**Integral membrane protein SED5 (SED5), Saccharomyces cerevisiae [Q01590]**

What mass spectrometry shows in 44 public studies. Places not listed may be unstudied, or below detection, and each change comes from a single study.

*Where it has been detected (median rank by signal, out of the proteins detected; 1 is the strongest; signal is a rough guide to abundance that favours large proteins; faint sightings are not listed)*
  cultured cells [rank 1900 of 3800 (42 studies, middle half 1700 to 2100)]

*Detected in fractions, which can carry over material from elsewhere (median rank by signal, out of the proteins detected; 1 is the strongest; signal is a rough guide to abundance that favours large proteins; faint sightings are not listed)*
  cultured cells, ER membranes, Rtn1 immunoisolation [rank 340 of 2300 (1 study)]
  cultured cells, ER membranes, Elo3 immunoisolation [rank 380 of 2100 (1 study)]
  cultured cells, carbonate-washed membranes [rank 460 of 2900 (1 study)]

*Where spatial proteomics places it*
  golgi apparatus [yeast cells]
  Golgi apparatus [yeast cells]

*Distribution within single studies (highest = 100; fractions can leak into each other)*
  fractions of cultured cells: carbonate-washed membranes 100, ER membranes, Rtn1 immunoisolation 70, crude membranes 47, whole 21
  fractions of cultured cells: 12,000 g pellet 100, 1,000 g pellet 96, 3,000 g pellet 96, 24,000 g pellet 83, down to cytosol 12

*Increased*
  8 mM DTT (2 h) vs untreated, in whole-cell homogenate of Saccharomyces cerevisiae (strain SSY122) cells grown in SCD medium: 1.6× (n=3)

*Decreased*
  desiccated and rehydrated soluble fraction vs total lysate, in clarified lysate of Saccharomyces cerevisiae BY4742 cells from log-phase culture: 1.7× (n=3)

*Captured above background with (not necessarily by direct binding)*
  Get3 D57E pull-down vs Get3 D57E F190D I193D (client-binding-deficient) pull-down, in anti-GFP pull-downs of Get3-TEV-GFP from Saccharomyces cerevisiae cells: 21× (n=3)
  ALFA-tagged Lcb1 pull-down vs untagged control pull-down, in anti-ALFA pull-downs from Saccharomyces cerevisiae cells: 3× (n=3)
  ALFA-tagged Lcb1 lacking transmembrane helix 1 pull-down vs untagged control pull-down, in anti-ALFA pull-downs from Saccharomyces cerevisiae cells: 2.5× (n=3)

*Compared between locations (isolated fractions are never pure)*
  Elo3-isolated ER membranes vs whole cell lysate, in Saccharomyces cerevisiae cells expressing Elo3 bait grown in SCD complete medium: 8.2× higher (n=3)
  Rtn1-isolated ER membranes vs whole cell lysate, in Saccharomyces cerevisiae cells expressing Rtn1 bait grown in SCD complete medium: 8.9× higher (n=3)